# DNA replication licensing factor MCM2 (PF3D7_1417800) in Plasmodium falciparum

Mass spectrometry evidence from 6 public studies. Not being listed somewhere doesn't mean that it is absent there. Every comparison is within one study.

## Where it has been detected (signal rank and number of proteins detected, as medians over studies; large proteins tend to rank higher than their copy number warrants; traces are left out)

  stage V gametocytes | no. 170 of 2300 (1 study)
  asexual blood stage (Plasmodium falciparum with Homo sapiens) | no. 500 of 5900 (1 study)
  cultured cells | no. 1200 of 3800 (2 studies, 600 to 1700)
  gametocytes | no. 1800 of 4300 (1 study)
  cultured cells (Plasmodium falciparum with Homo sapiens) | no. 1600 of 2500 (1 study)

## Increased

  asexual blood-stage Plasmodium falciparum 3D7 RBX1-HA DiCre parasites | rapamycin-induced RBX1 knockout vs DMSO, harvested at 44 h | 1.7x (n=5)

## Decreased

  Plasmodium falciparum parasites in cultured human red blood cells, whole cell lysate | GID1 knockout vs wild type | 4.2x (n=5)
  Plasmodium falciparum parasites in cultured human red blood cells, whole cell lysate | GID2 knockout vs wild type | 6.8x (n=5)
  Plasmodium falciparum IGP2 gametocytes in cultured human red blood cells | DPL deletion vs wild type, day 6 | 1.5x (n=4)
  Plasmodium falciparum IGP2 gametocytes in cultured human red blood cells | DPL deletion vs wild type, day 9 | 1.6x (n=4)
  Plasmodium falciparum IGP2 gametocytes in cultured human red blood cells | DPL deletion vs wild type, day 12 | 3.9x (n=4)

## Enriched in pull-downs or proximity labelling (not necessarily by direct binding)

  anti-HA immunoprecipitates from Plasmodium falciparum DiCre clone II3 parasites in human erythrocytes at 16 h post-invasion | PfAP2-P-3HA pull-down vs control pull-down | quantified only in PfAP2-P-3HA IP (n=3)